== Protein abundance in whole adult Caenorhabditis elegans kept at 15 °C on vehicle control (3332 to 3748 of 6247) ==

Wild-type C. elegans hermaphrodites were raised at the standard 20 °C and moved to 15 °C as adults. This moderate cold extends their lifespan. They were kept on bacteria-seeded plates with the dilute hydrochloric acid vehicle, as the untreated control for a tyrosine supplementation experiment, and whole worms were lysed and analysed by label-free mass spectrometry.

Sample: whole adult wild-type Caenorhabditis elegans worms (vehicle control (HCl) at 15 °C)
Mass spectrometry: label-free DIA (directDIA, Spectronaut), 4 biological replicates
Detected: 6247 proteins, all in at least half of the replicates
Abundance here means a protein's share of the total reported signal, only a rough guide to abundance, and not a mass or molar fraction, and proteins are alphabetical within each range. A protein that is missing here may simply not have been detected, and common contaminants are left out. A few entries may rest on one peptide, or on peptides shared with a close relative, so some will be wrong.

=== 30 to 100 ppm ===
acox-1.2 (Acyl-coenzyme A oxidase acox-1.2)
acs-7 (Acyl-CoA synthetase 7)
adt-2 (A disintegrin and metalloproteinase with thrombospondin motifs adt-2)
ajm-1 (Apical junction molecule ajm-1)
akt-1 (Serine/threonine-protein kinase akt-1)
allo-1 (Allophagy receptor allo-1)
ani-2 (Anillin-like protein 2)
atg-16.2 (Autophagic-related protein 16.2)
B0205.12 (YtxH domain-containing protein)
B0213.15a (CYtochrome P450 family)
B0218.6a (C-type lectin domain-containing protein)
B0238.10 (N-acetyltransferase domain-containing protein)
B0350.2f (AO66 ankyrin)
B0464.9 (Probable protein phosphatase methylesterase 1)
bbln-1 (Bublin coiled-coil protein)
BE0003N10.2 (Chimerin 2)
C01G8.3 (Retinol dehydrogenase 12-like)
C02C2.6 (TIP41-like protein)
C02F5.14 (MBL fold metallo-hydrolase)
C03G6.17 (DUF1248 domain-containing protein)
C03H5.3a (SRF-dependent transcription regulation-associated protein)
C04F5.8 (Methyltransferase domain-containing protein)
C05C8.7 (mannose-6-phosphate isomerase)
C07H4.2 (Chloride channel protein)
C10C6.5 (ABC transporter domain-containing protein)
C10G11.6a (Verprolin-like)
C10G8.5a (Calx-beta domain-containing protein)
C10H11.6a (UDP-glucuronosyltransferase)
C10H11.8a (Target of rapamycin complex subunit lst8)
C11H1.9 (CRAL-TRIO domain-containing protein)
C13G3.3a (Serine\/threonine protein phosphatase 2A regulatory subunit)
C14B1.3 (F-box domain-containing protein)
C14B1.9a (Chondroitin proteoglycan 4 domain-containing protein)
C15C8.4 (Alpha-2-macroglobulin RAP C-terminal domain-containing protein)
C15H11.8 (DNA-directed RNA polymerase subunit)
C17B7.11 (F-box domain-containing protein)
C17G10.1 (uS12 prolyl 3-hydroxylase)
C17H12.4 (Carboxylesterase type B domain-containing protein)
C18A11.1 (Activator of Hsp90 ATPase homolog 1-like protein)
C18D1.1a (C2H2-type domain-containing protein)
C24A11.8a (FERM domain-containing protein)
C24A3.4 (Alpha-methylacyl-CoA racemase)
C24B9.3 (VWFA domain-containing protein)
C25G4.2 (Esterase C25G4.2)
C27B7.5 (CCHC-type domain-containing protein)
C27F2.10 (PCI domain-containing protein 2 homolog)
C28C12.12 (DUF4806 domain-containing protein)
C29F3.7a (CUB-like domain-containing protein)
C30F12.5a (AbLIM_anchor domain-containing protein)
C33A12.3a (UPF0462 protein C4orf33 homolog)
C34C6.6a (TPR_REGION domain-containing protein)
C42D4.8 (DNA-directed RNA polymerase subunit)
C44B7.2a (RRM domain-containing protein)
C44C1.4 (Vacuolar protein sorting-associated protein 45)
C44C10.9b (CX domain-containing protein)
C45B2.2 (Neuropeptide-Like Protein)
C47A10.1
C48A7.2a (Phosphate transporter)
C49A1.10 (MARVEL domain-containing protein)
C49C3.4a (EGF-like domain-containing protein)
C49H3.8 (Actin-related protein 10)
C50F4.1 (CHK kinase-like domain-containing protein)
C50H11.15 (CYtochrome P450 family)
C51E3.6 (Solute carrier family 23 member 2)
C53B7.2 (TIL domain-containing protein)
C56G2.3 (Uncharacterized protein C56G2.3)
catp-8 (Probable manganese-transporting ATPase catp-8)
cdgs-1 (Phosphatidate cytidylyltransferase)
cdl-1 (Histone RNA hairpin-binding protein)
ced-12 (Cell death abnormality protein 12)
chk-1 (Serine/threonine-protein kinase chk-1)
cids-1 (CID domain-containing protein 1)
cnp-2 (Calcineurin-interacting protein 2)
cogc-4 (Conserved oligomeric Golgi complex subunit 4)
coq-4 (Ubiquinone biosynthesis protein coq-4, mitochondrial)
coq-8 (Atypical kinase coq-8, mitochondrial)
crn-4 (3'-5' exonuclease crn-4)
cul-2 (Cullin-2)
cwf-19L1 (CWF19-like protein 1 homolog)
cyn-10 (Peptidyl-prolyl cis-trans isomerase 10)
cyp-44A1 (Probable cytochrome P450 CYP44)
D1007.8 (Nucleic acid-binding, OB-fold protein)
D1044.1 (Uncharacterized kinase-like protein D1044.1)
D1054.14 (Pre-mRNA-splicing factor 38)
D1069.3b (Hyccin)
D2030.11 (Centromere\/kinetochore protein zw10 homolog)
D2045.2
D2045.8 (BTB domain-containing protein)
D2096.3 (P-type domain-containing protein)
daf-25 (Dauer abnormal formation protein 25)
daz-1 (DAZ protein 1)
dct-6 (Protein dct-6)
div-1 (DNA polymerase alpha subunit B)
dkf-2 (Serine/threonine-protein kinase dkf-2)
dlg-1 (Disks large homolog 1)
dph-2 (2-(3-amino-3-carboxypropyl)histidine synthase subunit 2)
E01B7.1 (USP domain-containing protein)
E02H1.5 (Uncharacterized protein E02H1.5)
E04F6.4 (PLD phosphodiesterase domain-containing protein)
egg-2 (LDL receptor repeat-containing protein egg-2)
egg-3 (Protein tyrosine phosphatase-like protein egg-3)
egl-21 (Carboxypeptidase E)
eif-2Bgamma (Translation initiation factor eIF2B subunit gamma)
eipr-1 (EARP-interacting protein 1)
elo-6 (Long chain fatty acid elongase 6)
epg-6 (Ectopic P granules protein 6)
F01G10.3a
F09D1.1 (U4\/U6.U5 tri-snRNP-associated protein 2)
F09E10.7a (DUF4440 domain-containing protein)
F09F3.9 (Choline\/carnitine acyltransferase domain-containing protein)
F10D2.11 (glucuronosyltransferase)
F11H8.4a (WAPL domain-containing protein)
F13E9.1 (PX domain-containing protein)
F13H8.2 (Small-subunit processome Utp12 domain-containing protein)
F15B9.10a (TPM domain-containing protein)
F15E6.6 (Xanthine dehydrogenase)
F16H6.10 (FTH domain-containing protein)
F17C11.10 (Minichromosome loss protein Mcl1 middle region domain-containing protein)
F17C11.11a
F18C12.2a (J domain-containing protein)
F22D6.6 (Tudor domain-containing protein)
F22G12.4a (ANK_REP_REGION domain-containing protein)
F23B12.8a (Kinesin-like protein)
F25G6.2 (DUF3453 domain-containing protein)
F25G6.9 (Signal recognition particle 14 kDa protein)
F26D10.9a (alpha-glucosidase)
F28D9.1 (PWI domain-containing protein)
F28D9.4 (Transmembrane protein 242)
F29A7.6 (Protein F29A7.6)
F29B9.1 (Protein-lysine N-methyltransferase CELE_F29B9.1)
F29B9.8 (Serpentine Receptor, class T)
F30A10.13a (Saposin B-type domain-containing protein)
F32D8.4 (PIH1 N-terminal domain-containing protein)
F33C8.4 (KIF-binding protein)
F33E11.3 (Protein phosphatase 1 regulatory subunit 21 N-terminal domain-containing protein)
F33G12.3 (DUF1308 domain-containing protein)
F35C5.9 (C-type lectin domain-containing protein)
F36A2.9a (SGNH_hydro domain-containing protein)
F37C4.6a (Amine oxidase domain-containing protein)
F38E11.3 (Amidohydrolase-related domain-containing protein)
F40F8.5a (Filaggrin-like)
F41E6.9 (Charged multivesicular body protein 5)
F41H10.6d (UBP-type domain-containing protein)
F42C5.7 (Ground-like domain-containing protein)
F42G10.1 (Peptidase_M13 domain-containing protein)
F42H10.3b (LIM and SH3 domain protein F42H10.3)
F43C11.7 (RING-type domain-containing protein)
F43D9.3b (Sec1 family domain-containing protein 1)
F43G6.1 (DNA replication ATP-dependent helicase\/nuclease)
F44A2.1b (NOT2\/NOT3\/NOT5 C-terminal domain-containing protein)
F45D3.5 (S5 DRBM domain-containing protein)
F45F2.10 (ANK_REP_REGION domain-containing protein)
F49E12.2
F52B5.1a (Anion exchange protein)
F52C12.2 (18S rRNA aminocarboxypropyltransferase)
F53F4.5a (Flavin-containing monooxygenase)
F53H8.3 (Major facilitator superfamily (MFS) profile domain-containing protein)
F54F2.7 (Uncharacterized protein F54F2.7)
F55A11.6a (GST C-terminal domain-containing protein)
F55A12.3 (PIPK domain-containing protein)
F55D10.1 (Alpha-mannosidase)
F55E10.6
F55F8.6 (Mitochondrial fission factor)
F56B3.12 (Skp1-related protein)
F56D5.3 (NADH:flavin oxidoreductase\/NADH oxidase N-terminal domain-containing protein)
F56D5.6a (FK506-binding protein 5-like)
F56F11.4a (AAA+ ATPase domain-containing protein)
F57B10.8 (Activator of basal transcription 1)
F57C12.4 (Multidrug resistance-associated protein 1)
F58G11.1a (Mitochondrial proton\/calcium exchanger protein)
F59B1.8 (CHK kinase-like domain-containing protein)
F59E12.17 (Anaphase-promoting complex subunit 13)
F59F4.1 (Acyl-coenzyme A oxidase)
fis-2 (FIS1-related protein fis-2)
flad-1 (Probable FAD synthase)
fut-1 (Alpha-(1,3)-fucosyltransferase fut-1)
gad-1 (Gastrulation defective protein 1)
gbh-1 (Probable gamma-butyrobetaine dioxygenase)
gck-1 (Germinal center kinase 1)
glod-4 (Glyoxalase 1)
gly-3 (Polypeptide N-acetylgalactosaminyltransferase 3)
gly-4 (Polypeptide N-acetylgalactosaminyltransferase 4)
grp-1 (GTP exchange factor for ARFs 1)
H16O14.1b (K+\/Cl-Cotransporter)
H19N07.2b (Ubiquitin carboxyl-terminal hydrolase 7)
H24K24.5a (Flavin-containing monooxygenase)
hda-1 (Histone deacetylase 1)
hil-5 (Histone H1.5)
him-1 (Structural maintenance of chromosomes protein 1)
hlh-30 (Helix-loop-helix protein 30)
hsr-9 (Protein hsr-9)
iglr-2 (Immunoglobulin domain and leucine-rich repeat-containing protein 2)
JC8.5a (Cytochrome c oxidase assembly protein COX11, mitochondrial)
jhdm-1 (JmjC domain-containing histone demethylation protein 1)
jmjc-1 (Bifunctional lysine-specific demethylase and histidyl-hydroxylase NO66)
K02B12.7 (Arf-GAP domain-containing protein)
K03B4.1 (Seryl-tRNA synthetase)
K03B4.2 (HUN domain-containing protein)
K07B1.3
K07G5.6
K07H8.1 (Tubulin-specific chaperone E)
K08E7.1 (TLDc domain-containing protein)
K08F11.4a (Tyrosine--tRNA ligase)
klc-2 (Kinesin light chain)
klp-12 (Kinesin-like protein klp-12)
lact-2 (Beta-lactamase domain-containing protein 2)
lgg-2 (Protein lgg-2)
lias-1 (Lipoyl synthase, mitochondrial)
lid-1 (Abhydrolase domain-containing protein lid-1)
lin-52 (Protein lin-52)
lnkn-1 (Protein linkin)
M02D8.4 (Asparagine synthetase [glutamine-hydrolyzing])
M03F8.3a (TPR_REGION domain-containing protein)
M04C9.3a (Pyroglutamyl-peptidase 1)
M04F3.4a (EF-hand domain-containing protein)
M05B5.4
M18.8 (Palmitoyltransferase)
M88.5a (K Homology domain-containing protein)
mans-2 (Mannosyl-oligosaccharide 1,2-alpha-mannosidase mans-2)
mat-1 (Cell division cycle protein 27 homolog)
mes-6 (Polycomb protein mes-6)
mfn-1 (Mitoferrin)
mics-1 (Mitochondrial scaffolding protein 1)
mrp-7 (Multidrug resistance protein mrp-7)
mrps-24 (Small ribosomal subunit protein uS3m)
mrrf-1 (Ribosome-recycling factor, mitochondrial)
ndx-2 (Putative nudix hydrolase 2)
nepr-1 (Nuclear envelope phosphatase-regulatory subunit 1 homolog)
nhr-49 (Nuclear hormone receptor family member nhr-49)
npp-14 (Nuclear pore complex protein 14)
nprt-1 (Nicotinate phosphoribosyltransferase)
num-1 (Numb-related protein 1)
pafo-1 (RNA polymerase II-associated factor 1 homolog)
pcp-1 (Putative serine protease pcp-1)
pezo-1 (Piezo-type mechanosensitive ion channel component 1)
pgl-2 (P granule abnormality protein 2)
pho-1 (Intestinal acid phosphatase)
plk-2 (Serine/threonine-protein kinase plk-2)
pno-1 (RNA-binding protein pno-1)
psd-1 (Phosphatidylserine decarboxylase proenzyme, mitochondrial)
psmd-9 (Probable 26S proteasome non-ATPase regulatory subunit 9)
ptc-1 (Protein patched homolog 1)
pxl-1 (Paxillin homolog 1)
R06C1.1 (Histone deacetylase)
R06F6.12 (Uncharacterized protein R06F6.12)
R07B7.11 (Alpha-galactosidase)
R07E3.5a (Phospholipid\/glycerol acyltransferase domain-containing protein)
R07E5.8a (ATP-dependent DNA helicase II subunit 2)
R11H6.5 (DZF domain-containing protein)
R12E2.11 (Orotate phosphoribosyltransferase)
R12H7.5 (Skp1-related protein)
R13A1.2c (K+\/Cl-Cotransporter)
R13D11.4a (N-acetyltransferase domain-containing protein)
rbx-1 (RING-box protein 1)
rep-1 (Rab proteins geranylgeranyltransferase component A 1)
riok-1 (Serine/threonine-protein kinase RIO1)
rnh-2 (Ribonuclease H2 subunit A)
rnp-6 (Poly(U)-binding-splicing factor rnp-6)
rpb-11 (Probable DNA-directed RNA polymerase II subunit RPB11)
rsr-2 (SRRM2 protein homolog rsr-2)
rtcb-1 (RNA-splicing ligase RtcB homolog)
saps-1 (Serine/threonine-protein phosphatase 6 regulatory subunit)
scpl-1 (CTD small phosphatase-like protein 1)
sec-5 (Exocyst complex component 2)
sek-1 (Dual specificity mitogen-activated protein kinase kinase sek-1)
smc-3 (Structural maintenance of chromosomes protein 3)
snap-29 (Soluble NSF attachment protein 29)
spas-1 (Spastin homolog)
spk-1 (Serine/threonine-protein kinase spk-1)
spr-2 (Suppressor of presenilin-2)
src-1 (Tyrosine protein-kinase src-1)
ssup-72 (RNA polymerase II subunit A C-terminal domain phosphatase ssup-72)
stim-1 (Stromal interaction molecule 1)
sun-1 (Sun domain-containing protein 1)
sur-2 (Mediator of RNA polymerase II transcription subunit 23)
swm-1 (Serine protease inhibitor swm-1)
T01B7.6
T01D1.2e (RRM domain-containing protein)
T01H3.4 (Epimerase domain-containing protein)
T02B11.3a (DUF19 domain-containing protein)
T02C12.1 (Unconventional myosin-Id)
T02D1.5 (ABC transporter domain-containing protein)
T03F7.7b (CRAL-TRIO domain-containing protein)
T04B2.6 (C-factor)
T05B11.4 (Glycosyltransferase family 92 protein)
T05E12.6a (CUB-like domain-containing protein)
T05E7.1 (BAAT_C domain-containing protein)
T06D8.1j (Apple domain-containing protein)
T06E4.1
T06H11.4 (MoaB\/Mog domain-containing protein)
T07A9.10 (Syntaxin-binding protein 1)
T07D10.6
T07E3.3 (DSBA-like thioredoxin domain-containing protein)
T08A9.12 (Saposin B-type domain-containing protein)
T08B1.2a (Troponin T, skeletal muscle)
T08G11.4a (Trimethylguanosine synthase)
T09F3.2
T10B11.6 (Transmembrane protein 53)
T10B5.7a (Fungal lipase-like domain-containing protein)
T10G3.3 (C6 domain-containing protein)
T10H10.2 (Sulfhydryl oxidase)
T12A2.7 (Pre-mRNA-splicing factor SPF27)
T12G3.4 (Strictosidine synthase conserved region domain-containing protein)
T13B5.3 (Histidine acid phosphatase)
T13C2.6a (EGF-like domain-containing protein)
T13H5.8 (Cleft lip and palate transmembrane protein 1-like protein)
T15B7.1 (Fibrinogen C-terminal domain-containing protein)
T16G1.9
T19C3.9 (Transthyretin-like family protein)
T19E7.1 (C-type lectin domain-containing protein)
T20B12.3 (Uncharacterized protein T20B12.3)
T20D3.14 (CHCH domain-containing protein)
T20F7.6 (CBS domain-containing protein)
T23B12.3 (28S ribosomal protein S2, mitochondrial)
T24H10.3 (J domain-containing protein)
T25G12.7 (Rhodanese domain-containing protein)
T27A10.7 (CRAL-TRIO domain-containing protein)
T27A3.6 (Molybdopterin synthase catalytic subunit)
T27D12.2a (Chloride channel protein)
T27F2.1 (Uncharacterized protein T27F2.1)
T28C6.8 (Membrane protein BRI3)
T28D6.7 (START domain-containing protein)
tap-1 (TGF-beta-activated kinase 1 and MAP3K7-binding protein 1)
tbcb-1 (Tubulin-specific chaperone B)
top-1 (DNA topoisomerase 1)
tps-1 (Alpha,alpha-trehalose-phosphate synthase [UDP-forming] 1)
ttr-33 (Transthyretin-like protein 33)
ttr-46 (Transthyretin-like protein 46)
tut-1 (Cytoplasmic tRNA 2-thiolation protein 1)
unc-101 (AP-1 complex subunit mu-1-I)
unc-40 (Netrin receptor unc-40)
unc-97 (LIM domain-containing protein unc-97)
usp-46 (Ubiquitin carboxyl-terminal hydrolase 46)
vem-1 (Protein vem-1)
vps-34 (Phosphatidylinositol 3-kinase catalytic subunit type 3)
W02D9.2a (Protein YIPF)
W02G9.3 (THUMP domain-containing protein)
W02H5.8 (Triokinase\/FMN cyclase)
W03C9.7a (C3H1-type domain-containing protein)
W03F9.10 (PSP proline-rich domain-containing protein)
W06B11.2 (PUM-HD domain-containing protein)
W07A8.3a (J domain-containing protein)
W10D9.6a (Mediator of RNA polymerase II transcription subunit 21)
wapl-1 (Wings apart-like protein homolog 1)
wbp-11 (WW domain-binding protein wbp-11)
wdfy-2 (WD repeat and FYVE domain-containing protein 2)
wdr-46 (WD repeat-containing protein 46)
wdr-5.3 (WD repeat-containing protein wdr-5.3)
Y102E9.2b (tRNA (guanine-N(7)-)-methyltransferase non-catalytic subunit)
Y104H12D.3a
Y105E8B.2a (Exocyst component Exo84 C-terminal domain-containing protein)
Y106G6D.8 (Activin_recp domain-containing protein)
Y113G7A.4a (Calx-beta domain-containing protein)
Y116A8C.30a (NADH dehydrogenase [ubiquinone] 1 alpha subcomplex subunit 12)
Y17G9A.4 (Peptidase_M15_4 domain-containing protein)
Y34B4A.5 (DUF19 domain-containing protein)
Y34B4A.8b (Rho-GAP domain-containing protein)
Y39A1A.22 (Xenotropic and polytropic retrovirus receptor 1 homolog)
Y39A3CL.4a (TLDc domain-containing protein)
Y39B6A.33 (Ribosome biogenesis protein NOP53)
Y40B1B.7 (Coiled-coil domain-containing protein 86)
Y45F10B.13a (Chitin-binding type-2 domain-containing protein)
Y45F10D.7 (WD_REPEATS_REGION domain-containing protein)
Y45F3A.9 (rRNA methyltransferase 1, mitochondrial)
Y46E12BL.2a (Ribosomal RNA-processing protein 12-like conserved domain-containing protein)
Y46G5A.13 (RRM domain-containing protein)
Y47D3A.27 (GYF domain-containing protein)
Y47D7A.8 (Skp1-related protein)
Y47G6A.1 (Innexin)
Y47G6A.11 (DNA mismatch repair protein)
Y47H9C.7 (Translation initiation factor eIF-2B subunit beta)
Y48A6B.13q (Suppressor of PAr-Two defect)
Y48E1A.1a (DNA-directed RNA polymerase subunit)
Y48G1A.4 (Nucleolar protein 14)
Y48G8AL.1a (HECT domain-containing protein)
Y49C4A.8a (glucuronosyltransferase)
Y49E10.21a (RAD50-interacting protein 1)
Y49F6B.1a (Cyclin-H)
Y51A2D.11 (Transthyretin-like family protein)
Y53G8B.1 (maleylacetoacetate isomerase)
Y54E10A.11 (E3 ubiquitin-protein ligase listerin)
Y54E10A.7 (Large ribosomal subunit protein bL17m)
Y54G2A.33 (C-type lectin domain-containing protein)
Y55F3BR.1 (ATP-dependent RNA helicase)
Y57G11A.1b (LIM zinc-binding domain-containing protein)
Y57G7A.1 (Secreted protein)
Y62E10A.23 (Mediator complex subunit 9)
Y62E10A.24 (Ribonuclease P protein subunit p20)
Y65B4A.3 (Charged multivesicular body protein 6)
Y67D2.5 (N-acetyltransferase 9-like protein)
Y69A2AR.16a (Exportin-4)
Y69H2.3e (Follistatin-like domain-containing protein)
Y71F9AL.14 (Dynactin subunit 5)
Y71F9B.2 (Phosphatidate cytidylyltransferase, mitochondrial)
Y73B6BL.2 (HORMA domain-containing protein)
Y73B6BL.33a (RRM domain-containing protein)
Y73C8B.2 (AB hydrolase-1 domain-containing protein)
Y75B8A.8 (Mediator of RNA polymerase II transcription subunit 15)
Y76A2B.5 (Methylmalonic aciduria and homocystinuria type D homolog, mitochondrial)
Y77E11A.7a (SET domain-containing protein)
Y92C3B.1
Y92H12BL.7 (Rho-GAP domain-containing protein)
Y94H6A.5a (RNA helicase)
Y97E10AL.3 (N-acetyltransferase domain-containing protein)
ZC449.5 (Proteoglycan 4)
ZK1058.6 (CN hydrolase domain-containing protein)
ZK1127.13 (Phage tail protein)
ZK1151.1j (Spectrin beta chain)
ZK270.2d (Moesin\/ezrin\/radixin homolog 1)
ZK593.5a (Dynactin subunit 1)
ZK669.3 (GILT-like protein ZK669.3)
ZK896.6 (C-type lectin domain-containing protein)
ZK896.7 (C-type lectin domain-containing protein)
ZK896.9a (UDP-galactose transporter)
zyg-12 (Zygote defective protein 12)
zyg-8 (Serine/threonine-protein kinase zyg-8)
zyx-1 (Zyxin)